# m7GTP cap-analogue pull-down versus blank beads from turnip mosaic virus-infected eif4e1 knockout Arabidopsis thaliana

Arabidopsis Col-0 plants lacking the cap-binding translation factor eIF4E1 (T-DNA knockout) were infected with the potyvirus turnip mosaic virus (TuMV) and harvested whole 21 days later. Extracts were incubated with m7GTP cap-analogue beads or plain agarose beads as a control. Plants lacking eIF4E1 are hypersusceptible to TuMV, and the study reports that in these infected plants the scaffold eIFiso4G1 is largely lost or truncated.

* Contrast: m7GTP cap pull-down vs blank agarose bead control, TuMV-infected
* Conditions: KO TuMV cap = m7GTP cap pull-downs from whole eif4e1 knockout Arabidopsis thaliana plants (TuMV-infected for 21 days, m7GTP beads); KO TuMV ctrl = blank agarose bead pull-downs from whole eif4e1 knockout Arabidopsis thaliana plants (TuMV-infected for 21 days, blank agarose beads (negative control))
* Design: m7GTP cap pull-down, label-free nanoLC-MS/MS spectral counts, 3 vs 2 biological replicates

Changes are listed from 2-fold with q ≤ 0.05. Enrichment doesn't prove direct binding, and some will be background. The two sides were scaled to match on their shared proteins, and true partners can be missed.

Of 1748 proteins compared, 9 were enriched.

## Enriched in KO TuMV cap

| symbol | accession | protein | fold | replicates agreeing |
| --- | --- | --- | --- | --- |
| UGD3 | Q9LF33 | UDP-glucose 6-dehydrogenase 3 | 6.8-fold | 3/3 |
| NIT1 | P32961 | Nitrilase 1 | 3.5-fold | 3/3 |

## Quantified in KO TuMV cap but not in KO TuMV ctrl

| gene name | accession | name | replicates detected |
| --- | --- | --- | --- |
| EIF(ISO)4E | O04663 | Eukaryotic translation initiation factor isoform 4E | 3/3 |
| ABH1 | Q9SIU2 | Nuclear cap-binding protein subunit 1 | 3/3 |
| ABCE2 | Q8LPJ4 | ABC transporter E family member 2 | 3/3 |
| CPA | Q8VYF5 | N-carbamoylputrescine amidase | 3/3 |
| At5g11340 | Q9LFM3 | Acyl-CoA N-acyltransferases (NAT) superfamily protein | 3/3 |
| RPP0B | Q42112 | Large ribosomal subunit protein uL10y | 3/3 |
| CBP20 | Q9XFD1 | Nuclear cap-binding protein subunit 2 | 3/3 |

Fewer proteins are enriched than in comparable pull-downs; eIFiso4E and the nuclear cap-binding subunits ABH1/CBP80 and CBP20 are still captured, but eIFiso4G1 does not appear among the enriched proteins, in line with its reported degradation in infected knockout plants. Enzymes such as UGD3, NIT1 and CPA are unlikely to be direct cap binders.